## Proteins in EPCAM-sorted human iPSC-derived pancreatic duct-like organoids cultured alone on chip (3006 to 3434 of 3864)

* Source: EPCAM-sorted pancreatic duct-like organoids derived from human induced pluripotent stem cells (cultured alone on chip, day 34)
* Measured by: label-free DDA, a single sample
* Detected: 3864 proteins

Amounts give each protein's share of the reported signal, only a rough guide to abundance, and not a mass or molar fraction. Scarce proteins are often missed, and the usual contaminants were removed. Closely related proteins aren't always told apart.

Gene name	Protein name	Amount (ppm)
PHPT1	14 kDa phosphohistidine phosphatase	8.8
CDIPT	CDP-diacylglycerol--inositol 3-phosphatidyltransferase	8.8
PRKAB1	5'-AMP-activated protein kinase subunit beta-1	8.8
PSMB8	Proteasome subunit beta type-8	8.8
TLE1	Transducin-like enhancer protein 1	8.8
CCNYL1	Cyclin-Y-like protein 1	8.8
LARP4B	La-related protein 4B	8.8
ANK3	Ankyrin-3	8.8
ELP4	Elongator complex protein 4	8.7
ERGIC2	Endoplasmic reticulum-Golgi intermediate compartment protein 2	8.7
KIFBP	KIF-binding protein	8.7
MT-ND2	NADH-ubiquinone oxidoreductase chain 2	8.7
CDC27	Cell division cycle protein 27 homolog	8.7
SARM1	NAD(+) hydrolase SARM1	8.7
MRPS25	Small ribosomal subunit protein mS25	8.7
SPRYD7	SPRY domain-containing protein 7	8.7
IWS1	Protein IWS1 homolog	8.6
IMPG1	Interphotoreceptor matrix proteoglycan 1	8.6
UBE2G2	Ubiquitin-conjugating enzyme E2 G2	8.6
DIS3	Exosome complex exonuclease RRP44	8.6
ARMC8	Armadillo repeat-containing protein 8	8.6
EXOC3	Exocyst complex component 3	8.6
TMX2	Thioredoxin-related transmembrane protein 2	8.6
LCMT1	Leucine carboxyl methyltransferase 1	8.6
NDUFB8	NADH dehydrogenase [ubiquinone] 1 beta subcomplex subunit 8, mitochondrial	8.6
MGAT1	Alpha-1,3-mannosyl-glycoprotein 2-beta-N-acetylglucosaminyltransferase	8.6
MRPL19	Large ribosomal subunit protein bL19m	8.5
SLC38A1	Sodium-coupled neutral amino acid symporter 1	8.5
ARHGAP17	Rho GTPase-activating protein 17	8.5
ARAP1	Arf-GAP with Rho-GAP domain, ANK repeat and PH domain-containing protein 1	8.5
TRMT112	Multifunctional methyltransferase subunit TRM112-like protein	8.4
BLOC1S1	Biogenesis of lysosome-related organelles complex 1 subunit 1	8.4
SIRT2	NAD-dependent protein deacetylase sirtuin-2	8.4
ATG12	Ubiquitin-like protein ATG12	8.4
RBM28	RNA-binding protein 28	8.4
UBE2Q1	Ubiquitin-conjugating enzyme E2 Q1	8.4
DYNLT3	Dynein light chain Tctex-type 3	8.3
DNPH1	5-hydroxymethyl-dUMP N-hydrolase	8.2
SLC27A4	Long-chain fatty acid transport protein 4	8.2
RABGGTB	Geranylgeranyl transferase type-2 subunit beta	8.2
CLPP	ATP-dependent Clp protease proteolytic subunit, mitochondrial	8.2
RGS10	Regulator of G-protein signaling 10	8.2
CCZ1B	Vacuolar fusion protein CCZ1 homolog B	8.2
SMARCC1	SWI/SNF complex subunit SMARCC1	8.2
TM9SF1	Transmembrane 9 superfamily member 1	8.2
PRMT6	Protein arginine N-methyltransferase 6	8.2
CHAMP1	Chromosome alignment-maintaining phosphoprotein 1	8.2
SMIM12	Small integral membrane protein 12	8.1
WDR44	WD repeat-containing protein 44	8.1
AVL9	Late secretory pathway protein AVL9 homolog	8.1
ARHGEF2	Rho guanine nucleotide exchange factor 2	8.1
CPQ	Carboxypeptidase Q	8.1
EPHB2	Ephrin type-B receptor 2	8.1
ATP9A	Probable phospholipid-transporting ATPase IIA	8
IQGAP3	Ras GTPase-activating-like protein IQGAP3	8
PROCR	Endothelial protein C receptor	8
SLC25A19	Mitochondrial thiamine pyrophosphate carrier	8
CIT	Citron Rho-interacting kinase	8
GTF2A2	Transcription initiation factor IIA subunit 2	8
LSM14A	Protein LSM14 homolog A	8
MCMBP	Mini-chromosome maintenance complex-binding protein	7.9
RFC5	Replication factor C subunit 5	7.9
FAM91A1	Protein FAM91A1	7.9
AQR	RNA helicase aquarius	7.9
PTPN6	Tyrosine-protein phosphatase non-receptor type 6	7.9
DHPS	Deoxyhypusine synthase	7.9
ARIH2	E3 ubiquitin-protein ligase ARIH2	7.9
HMOX1	Heme oxygenase 1	7.9
NDUFA8	NADH dehydrogenase [ubiquinone] 1 alpha subcomplex subunit 8	7.9
UFD1	Ubiquitin recognition factor in ER-associated degradation protein 1	7.8
RPRD1B	Regulation of nuclear pre-mRNA domain-containing protein 1B	7.8
QNG1	Queuosine 5'-phosphate N-glycosylase/hydrolase	7.8
PACSIN3	Protein kinase C and casein kinase substrate in neurons protein 3	7.8
ADISSP	Adipose-secreted signaling protein	7.8
TPM2	Tropomyosin beta chain	7.8
SPART	Spartin	7.8
SRSF4	Serine/arginine-rich splicing factor 4	7.8
ANLN	Anillin	7.8
ADA	Adenosine deaminase	7.7
HIP1	Huntingtin-interacting protein 1	7.7
MRPL21	Large ribosomal subunit protein bL21m	7.7
PRUNE1	Exopolyphosphatase PRUNE1	7.7
UAP1L1	UDP-N-acetylhexosamine pyrophosphorylase-like protein 1	7.7
DDX3Y	ATP-dependent RNA helicase DDX3Y	7.7
DBR1	Lariat debranching enzyme	7.7
EML2	Echinoderm microtubule-associated protein-like 2	7.7
MRPL13	Large ribosomal subunit protein uL13m	7.7
STAM	Signal transducing adapter molecule 1	7.7
NCBP2	Nuclear cap-binding protein subunit 2	7.6
TAP2	Antigen peptide transporter 2	7.6
FBXO7	F-box only protein 7	7.6
CTCF	Transcriptional repressor CTCF	7.6
TRADD	Tumor necrosis factor receptor type 1-associated DEATH domain protein	7.6
DNAL1	Dynein axonemal light chain 1	7.5
PSMG1	Proteasome assembly chaperone 1	7.5
DDX42	ATP-dependent RNA helicase DDX42	7.5
GRWD1	Glutamate-rich WD repeat-containing protein 1	7.5
SCYL3	Protein-associating with the carboxyl-terminal domain of ezrin	7.4
FCSK	L-fucose kinase	7.4
HDAC6	Protein deacetylase HDAC6	7.4
RBM22	Pre-mRNA-splicing factor RBM22	7.4
TNKS1BP1	182 kDa tankyrase-1-binding protein	7.4
DNAJB2	DnaJ homolog subfamily B member 2	7.4
CHMP3	Charged multivesicular body protein 3	7.4
COMMD8	COMM domain-containing protein 8	7.4
FGF2	Fibroblast growth factor 2	7.4
PYCR2	Pyrroline-5-carboxylate reductase 2	7.3
TMED8	Protein TMED8	7.3
RRP9	U3 small nucleolar RNA-interacting protein 2	7.3
GGA3	ADP-ribosylation factor-binding protein GGA3	7.3
TLCD1	TLC domain-containing protein 1	7.3
AP1G2	AP-1 complex subunit gamma-like 2	7.3
OSGEP	tRNA N6-adenosine threonylcarbamoyltransferase	7.3
NCKIPSD	NCK-interacting protein with SH3 domain	7.3
RAB33B	Ras-related protein Rab-33B	7.3
LOXL2	Lysyl oxidase homolog 2	7.2
ELAC2	Zinc phosphodiesterase ELAC protein 2	7.2
STARD7	StAR-related lipid transfer protein 7, mitochondrial	7.2
CDKN2A	Tumor suppressor ARF	7.2
NMD3	60S ribosomal export protein NMD3	7.2
RFT1	Man(5)GlcNAc(2)-PP-dolichol translocation protein RFT1	7.1
POP1	Ribonucleases P/MRP protein subunit POP1	7.1
TTI1	TELO2-interacting protein 1 homolog	7.1
MRPL15	Large ribosomal subunit protein uL15m	7.1
GPAA1	GPI-anchor transamidase component GPAA1	7.1
GPC1	Glypican-1	7.1
CNTRL	Centriolin	7.1
INPPL1	Phosphatidylinositol 3,4,5-trisphosphate 5-phosphatase 2	7.1
SCAMP4	Secretory carrier-associated membrane protein 4	7.1
SPATS2	Spermatogenesis-associated serine-rich protein 2	7.1
ABCC1	Multidrug resistance-associated protein 1	7.1
IGSF8	Immunoglobulin superfamily member 8	7
PDCD4	Programmed cell death protein 4	7
MROH1	Maestro heat-like repeat-containing protein family member 1	7
OSBPL8	Oxysterol-binding protein-related protein 8	7
CFAP20	Cilia- and flagella-associated protein 20	7
CBX5	Chromobox protein homolog 5	7
ZNF512	Zinc finger protein 512	7
AARSD1	Alanyl-tRNA editing protein Aarsd1	6.9
COG5	Conserved oligomeric Golgi complex subunit 5	6.9
NCAM1	Neural cell adhesion molecule 1	6.9
VPS36	Vacuolar protein-sorting-associated protein 36	6.9
SAAL1	Protein SAAL1	6.9
ARL6IP1	ADP-ribosylation factor-like protein 6-interacting protein 1	6.9
KDM1A	Lysine-specific histone demethylase 1A	6.9
NDUFA5	NADH dehydrogenase [ubiquinone] 1 alpha subcomplex subunit 5	6.9
GDAP1	Ganglioside-induced differentiation-associated protein 1	6.9
LRSAM1	E3 ubiquitin-protein ligase LRSAM1	6.9
MRPS35	Small ribosomal subunit protein mS35	6.9
LAMC2	Laminin subunit gamma-2	6.9
GABARAPL2	Gamma-aminobutyric acid receptor-associated protein-like 2	6.9
POLR1A	DNA-directed RNA polymerase I subunit RPA1	6.9
ASH2L	Set1/Ash2 histone methyltransferase complex subunit ASH2	6.9
FOXK1	Forkhead box protein K1	6.8
LLGL2	LLGL scribble cell polarity complex component 2	6.8
SRRM1	Serine/arginine repetitive matrix protein 1	6.8
PUM1	Pumilio homolog 1	6.8
MRPS9	Small ribosomal subunit protein uS9m	6.8
THYN1	Thymocyte nuclear protein 1	6.8
ZFPL1	Zinc finger protein-like 1	6.8
ARFGEF1	Brefeldin A-inhibited guanine nucleotide-exchange protein 1	6.8
DIS3L2	DIS3-like exonuclease 2	6.8
SNX5	Sorting nexin-5	6.8
LSM5	U6 snRNA-associated Sm-like protein LSm5	6.7
CYTH2	Cytohesin-2	6.7
NDUFAF4	NADH dehydrogenase [ubiquinone] 1 alpha subcomplex assembly factor 4	6.7
BPTF	Nucleosome-remodeling factor subunit BPTF	6.7
RNPS1	RNA-binding protein with serine-rich domain 1	6.7
SYNJ1	Synaptojanin-1	6.7
COMMD4	COMM domain-containing protein 4	6.7
NECAP1	Adaptin ear-binding coat-associated protein 1	6.6
MB21D2	Nucleotidyltransferase MB21D2	6.6
PBK	Lymphokine-activated killer T-cell-originated protein kinase	6.6
CEP43	Centrosomal protein 43	6.6
SMG1	Serine/threonine-protein kinase SMG1	6.6
ITFG1	T-cell immunomodulatory protein	6.6
PI4KA	Phosphatidylinositol 4-kinase alpha	6.6
THOC3	THO complex subunit 3	6.6
CTNNBL1	Beta-catenin-like protein 1	6.6
ADAM9	Disintegrin and metalloproteinase domain-containing protein 9	6.6
AKAP12	A-kinase anchor protein 12	6.6
ENG	Endoglin	6.6
STX8	Syntaxin-8	6.6
GOSR1	Golgi SNAP receptor complex member 1	6.6
EPB41L5	Band 4.1-like protein 5	6.5
FASTKD2	FAST kinase domain-containing protein 2, mitochondrial	6.5
TELO2	Telomere length regulation protein TEL2 homolog	6.5
ABCB7	Iron-sulfur clusters transporter ABCB7, mitochondrial	6.5
CHPT1	Cholinephosphotransferase 1	6.5
COG7	Conserved oligomeric Golgi complex subunit 7	6.5
NFS1	Cysteine desulfurase	6.5
DNM3	Dynamin-3	6.4
CRYBG2	Beta/gamma crystallin domain-containing protein 2	6.4
GEMIN5	Gem-associated protein 5	6.4
WBP11	WW domain-binding protein 11	6.4
SIRT3	NAD-dependent protein deacetylase sirtuin-3, mitochondrial	6.4
THG1L	Probable tRNA(His) guanylyltransferase	6.4
PRIM1	DNA primase small subunit	6.4
CEBPZ	CCAAT/enhancer-binding protein zeta	6.4
CNOT7	CCR4-NOT transcription complex subunit 7	6.4
ANO10	Anoctamin-10	6.4
MRPL27	Large ribosomal subunit protein bL27m	6.4
TRIOBP	TRIO and F-actin-binding protein	6.4
UTP6	U3 small nucleolar RNA-associated protein 6 homolog	6.3
ELP2	Elongator complex protein 2	6.3
CHAC2	Glutathione-specific gamma-glutamylcyclotransferase 2	6.3
PTPRG	Receptor-type tyrosine-protein phosphatase gamma	6.3
RRP1	Ribosomal RNA processing protein 1 homolog A	6.3
FADD	FAS-associated death domain protein	6.3
PADI2	Protein-arginine deiminase type-2	6.2
ABHD16A	Phosphatidylserine lipase ABHD16A	6.2
NOTCH2	Neurogenic locus notch homolog protein 2	6.2
WDR70	WD repeat-containing protein 70	6.2
MRPS17	Small ribosomal subunit protein uS17m	6.2
PAGE5	P antigen family member 5	6.2
LSM4	U6 snRNA-associated Sm-like protein LSm4	6.2
CNPY4	Protein canopy homolog 4	6.1
STK3	Serine/threonine-protein kinase 3	6.1
CDK9	Cyclin-dependent kinase 9	6.1
NELFA	Negative elongation factor A	6.1
PVR	Poliovirus receptor	6.1
ASPSCR1	Tether containing UBX domain for GLUT4	6.1
MYO5A	Unconventional myosin-Va	6.1
ALDH4A1	Delta-1-pyrroline-5-carboxylate dehydrogenase, mitochondrial	6.1
TRIM5	Tripartite motif-containing protein 5	6.1
LPCAT2	Lysophosphatidylcholine acyltransferase 2	6.1
NCAPG	Condensin complex subunit 3	6.1
PPWD1	Peptidylprolyl isomerase domain and WD repeat-containing protein 1	6.1
RACGAP1	Rac GTPase-activating protein 1	6.1
SMAD4	Mothers against decapentaplegic homolog 4	6.1
PPP6R1	Serine/threonine-protein phosphatase 6 regulatory subunit 1	6.1
CHERP	Calcium homeostasis endoplasmic reticulum protein	6
FKBP3	Peptidyl-prolyl cis-trans isomerase FKBP3	6
ATG3	Ubiquitin-like-conjugating enzyme ATG3	6
RPE	Ribulose-phosphate 3-epimerase	6
SPARC	SPARC	6
TCF25	Ribosome quality control complex subunit TCF25	6
ANKHD1	Ankyrin repeat and KH domain-containing protein 1	6
DSG3	Desmoglein-3	6
SON	Protein SON	5.9
CEACAM1	Cell adhesion molecule CEACAM1	5.9
USP28	Ubiquitin carboxyl-terminal hydrolase 28	5.9
GOLPH3L	Golgi phosphoprotein 3-like	5.9
TBC1D9B	TBC1 domain family member 9B	5.9
MTHFS	5-formyltetrahydrofolate cyclo-ligase	5.9
ANKRD13A	Ankyrin repeat domain-containing protein 13A	5.9
TUBG1	Tubulin gamma-1 chain	5.9
STX6	Syntaxin-6	5.9
APOL2	Apolipoprotein L2	5.9
PLEKHF1	Pleckstrin homology domain-containing family F member 1	5.9
GOLM2	Protein GOLM2	5.8
FBLIM1	Filamin-binding LIM protein 1	5.8
PRC1	Protein regulator of cytokinesis 1	5.8
MED18	Mediator of RNA polymerase II transcription subunit 18	5.8
ECD	Protein ecdysoneless homolog	5.8
RDH13	Retinol dehydrogenase 13	5.8
MED17	Mediator of RNA polymerase II transcription subunit 17	5.8
A2ML1	Alpha-2-macroglobulin-like protein 1	5.8
XXYLT1	Xyloside xylosyltransferase 1	5.8
ANAPC5	Anaphase-promoting complex subunit 5	5.8
WASF2	Actin-binding protein WASF2	5.7
RASA1	Ras GTPase-activating protein 1	5.7
PWP1	Periodic tryptophan protein 1 homolog	5.7
HPS3	BLOC-2 complex member HPS3	5.7
MRPL43	Large ribosomal subunit protein mL43	5.7
CNRIP1	CB1 cannabinoid receptor-interacting protein 1	5.7
TSPO	Translocator protein	5.7
GATD1	Glutamine amidotransferase-like class 1 domain-containing protein 1	5.6
CRNKL1	Crooked neck-like protein 1	5.6
DNAJA3	DnaJ homolog subfamily A member 3, mitochondrial	5.6
MRPS5	Small ribosomal subunit protein uS5m	5.6
ZNF207	BUB3-interacting and GLEBS motif-containing protein ZNF207	5.6
NXF1	Nuclear RNA export factor 1	5.6
RFC3	Replication factor C subunit 3	5.6
MRPL3	Large ribosomal subunit protein uL3m	5.6
TACC3	Transforming acidic coiled-coil-containing protein 3	5.6
CLPB	Mitochondrial disaggregase	5.5
UBAC1	Ubiquitin-associated domain-containing protein 1	5.5
AAK1	AP2-associated protein kinase 1	5.5
RAB11FIP1	Rab11 family-interacting protein 1	5.5
EXOSC3	Exosome complex component RRP40	5.5
MGAT2	Alpha-1,6-mannosyl-glycoprotein 2-beta-N-acetylglucosaminyltransferase	5.5
HEATR1	HEAT repeat-containing protein 1	5.5
SP100	Nuclear autoantigen Sp-100	5.5
TOP2B	DNA topoisomerase 2-beta	5.4
FMC1	Protein FMC1 homolog	5.4
LAMA5	Laminin subunit alpha-5	5.4
OXA1L	Mitochondrial inner membrane protein OXA1L	5.4
WNK1	Serine/threonine-protein kinase WNK1	5.4
PPP1R14B	Protein phosphatase 1 regulatory subunit 14B	5.4
PWP2	Periodic tryptophan protein 2 homolog	5.4
DNAJB4	DnaJ homolog subfamily B member 4	5.4
CHMP1B	Charged multivesicular body protein 1b	5.3
SNRPG	Small nuclear ribonucleoprotein G	5.3
RIPOR1	Rho family-interacting cell polarization regulator 1	5.3
EDF1	Endothelial differentiation-related factor 1	5.3
MRPL48	Large ribosomal subunit protein mL48	5.3
MICB	MHC class I polypeptide-related sequence B	5.3
TMEM164	Transmembrane protein 164	5.3
PRPF3	U4/U6 small nuclear ribonucleoprotein Prp3	5.3
ABLIM1	Actin-binding LIM protein 1	5.3
GNL3	Guanine nucleotide-binding protein-like 3	5.2
KIF23	Kinesin-like protein KIF23	5.2
RAB31	Ras-related protein Rab-31	5.2
HEATR3	HEAT repeat-containing protein 3	5.2
KIF4A	Chromosome-associated kinesin KIF4A	5.2
FNTB	Protein farnesyltransferase subunit beta	5.2
UBE2G1	Ubiquitin-conjugating enzyme E2 G1	5.2
COMMD1	COMM domain-containing protein 1	5.2
CRLF3	Cytokine receptor-like factor 3	5.2
RAB4A	Ras-related protein Rab-4A	5.2
UFSP2	Ufm1-specific protease 2	5.1
RBM27	RNA-binding protein 27	5.1
CDC42BPB	Serine/threonine-protein kinase MRCK beta	5.1
MYO9B	Unconventional myosin-IXb	5
GEMIN4	Gem-associated protein 4	5
AAGAB	Alpha- and gamma-adaptin-binding protein p34	5
HTATSF1	17S U2 SnRNP complex component HTATSF1	5
SLC27A2	Long-chain fatty acid transport protein 2	5
PACS1	Phosphofurin acidic cluster sorting protein 1	5
COMMD7	COMM domain-containing protein 7	4.9
ECSIT	Evolutionarily conserved signaling intermediate in Toll pathway, mitochondrial	4.9
ACAD8	Isobutyryl-CoA dehydrogenase, mitochondrial	4.9
XAB2	Pre-mRNA-splicing factor SYF1	4.9
MAN2C1	Alpha-mannosidase 2C1	4.9
MDC1	Mediator of DNA damage checkpoint protein 1	4.9
CDCP1	CUB domain-containing protein 1	4.9
CNOT3	CCR4-NOT transcription complex subunit 3	4.9
PXN	Paxillin	4.9
AMY1A	Alpha-amylase 1	4.9
NFKBIB	NF-kappa-B inhibitor beta	4.9
MIPEP	Mitochondrial intermediate peptidase	4.8
EEF1A2	Elongation factor 1-alpha 2	4.8
GOLGA7	Golgin subfamily A member 7	4.8
IMP4	U3 small nucleolar ribonucleoprotein protein IMP4	4.8
USP25	Ubiquitin carboxyl-terminal hydrolase 25	4.8
EMC10	ER membrane protein complex subunit 10	4.8
UBE3C	Ubiquitin-protein ligase E3C	4.8
AAR2	Protein AAR2 homolog	4.8
TRAPPC2L	Trafficking protein particle complex subunit 2-like protein	4.8
NCAPG2	Condensin-2 complex subunit G2	4.8
VAV2	Guanine nucleotide exchange factor VAV2	4.8
AKT2	RAC-beta serine/threonine-protein kinase	4.8
CTDP1	RNA polymerase II subunit A C-terminal domain phosphatase	4.8
METAP2	Methionine aminopeptidase 2	4.8
DNAJC19	Mitochondrial import inner membrane translocase subunit TIM14	4.8
BYSL	Bystin	4.7
PREPL	Prolyl endopeptidase-like	4.7
WFS1	Wolframin	4.7
AFDN	Afadin	4.7
IRF3	Interferon regulatory factor 3	4.7
RB1	Retinoblastoma-associated protein	4.7
MAGEC2	Melanoma-associated antigen C2	4.7
CLASP1	CLIP-associating protein 1	4.7
MRPL44	Large ribosomal subunit protein mL44	4.7
INTS13	Integrator complex subunit 13	4.7
ISG15	Ubiquitin-like protein ISG15	4.7
FAM169A	Soluble lamin-associated protein of 75 kDa	4.7
CDV3	Protein CDV3 homolog	4.7
TMTC3	Protein O-mannosyl-transferase TMTC3	4.7
EMC8	ER membrane protein complex subunit 8	4.6
UQCRH	Cytochrome b-c1 complex subunit 6, mitochondrial	4.6
CUL4A	Cullin-4A	4.6
DNMT1	DNA (cytosine-5)-methyltransferase 1	4.6
AKAP8L	A-kinase anchor protein 8-like	4.6
PNN	Pinin	4.6
NTPCR	Cancer-related nucleoside-triphosphatase	4.6
RWDD1	RWD domain-containing protein 1	4.6
MMAB	Corrinoid adenosyltransferase MMAB	4.6
RRP1B	Ribosomal RNA processing protein 1 homolog B	4.6
COG8	Conserved oligomeric Golgi complex subunit 8	4.6
NIPSNAP2	Protein NipSnap homolog 2	4.5
DDX41	Probable ATP-dependent RNA helicase DDX41	4.5
STRIP1	Striatin-interacting protein 1	4.5
XRCC4	DNA repair protein XRCC4	4.5
TOE1	Target of EGR1 protein 1	4.5
MKRN2	E3 ubiquitin-protein ligase makorin-2	4.5
SYNJ2	Synaptojanin-2	4.5
NEMF	Ribosome quality control complex subunit NEMF	4.5
S100A1	Protein S100-A1	4.5
BUD31	Protein BUD31 homolog	4.4
EEFSEC	Selenocysteine-specific elongation factor	4.4
TOR1B	Torsin-1B	4.4
IFI16	Gamma-interferon-inducible protein 16	4.4
CRYM	Ketimine reductase mu-crystallin	4.4
NFYC	Nuclear transcription factor Y subunit gamma	4.4
BCAR1	Breast cancer anti-estrogen resistance protein 1	4.4
RNMT	mRNA cap guanine-N(7) methyltransferase	4.4
XRCC1	DNA repair protein XRCC1	4.4
MAIP1	m-AAA protease-interacting protein 1, mitochondrial	4.4
MRPL1	Large ribosomal subunit protein uL1m	4.4
NFYB	Nuclear transcription factor Y subunit beta	4.4
TMEM263	Transmembrane protein 263	4.4
ATG5	Autophagy protein 5	4.4
YME1L1	ATP-dependent zinc metalloprotease YME1L1	4.3
PLCB3	1-phosphatidylinositol 4,5-bisphosphate phosphodiesterase beta-3	4.3
MRPS26	Small ribosomal subunit protein mS26	4.3
B3GAT3	Galactosylgalactosylxylosylprotein 3-beta-glucuronosyltransferase 3	4.3
RNF181	E3 ubiquitin-protein ligase RNF181	4.3
MCFD2	Multiple coagulation factor deficiency protein 2	4.3
USP13	Ubiquitin carboxyl-terminal hydrolase 13	4.3
SAG	S-arrestin	4.3
ERCC6L	DNA excision repair protein ERCC-6-like	4.3
KCTD9	BTB/POZ domain-containing protein KCTD9	4.3
RALA	Ras-related protein Ral-A	4.3
PLBD1	Phospholipase B-like 1	4.3
PDCD11	Protein RRP5 homolog	4.3
SLC16A3	Monocarboxylate transporter 4	4.3
HS2ST1	Heparan sulfate 2-O-sulfotransferase 1	4.3
KDM5C	Lysine-specific demethylase 5C	4.3
CNOT11	CCR4-NOT transcription complex subunit 11	4.2
NOB1	RNA-binding protein NOB1	4.2
TXNL4A	Thioredoxin-like protein 4A	4.2
MRPL9	Large ribosomal subunit protein bL9m	4.2
IRF2BP2	Interferon regulatory factor 2-binding protein 2	4.2
IFI35	Interferon-induced 35 kDa protein	4.2
STAG1	Cohesin subunit SA-1	4.2
GAMT	Guanidinoacetate N-methyltransferase	4.2
LIG4	DNA ligase 4	4.2
CREB1	Cyclic AMP-responsive element-binding protein 1	4.1
ZMYM4	Zinc finger MYM-type protein 4	4.1
HSPA14	Heat shock 70 kDa protein 14	4.1
PCM1	Pericentriolar material 1 protein	4.1
NEDD4L	E3 ubiquitin-protein ligase NEDD4-like	4.1
CPTP	Ceramide-1-phosphate transfer protein	4.1
MPC2	Mitochondrial pyruvate carrier 2	4.1
CRIP2	Cysteine-rich protein 2	4.1
CCDC93	Coiled-coil domain-containing protein 93	4.1
PDAP1	28 kDa heat- and acid-stable phosphoprotein	4.1